PF3D7_1349100 Nucleoside diphosphate hydrolase, putative, Plasmodium falciparum

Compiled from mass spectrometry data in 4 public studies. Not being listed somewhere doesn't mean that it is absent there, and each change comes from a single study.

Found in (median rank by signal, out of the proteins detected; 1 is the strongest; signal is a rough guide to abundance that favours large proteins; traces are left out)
• stage V gametocytes  no. 260 of 2300 (1 study)
• cultured cells  no. 510 of 4100 (1 study)
• asexual blood stage (Plasmodium falciparum with Homo sapiens)  no. 2600 of 5900 (1 study)

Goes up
• asexual blood-stage Plasmodium falciparum 3D7 RBX1-HA DiCre parasites; rapamycin-induced RBX1 knockout vs DMSO, harvested at 44 h: 1.6-fold (n=5)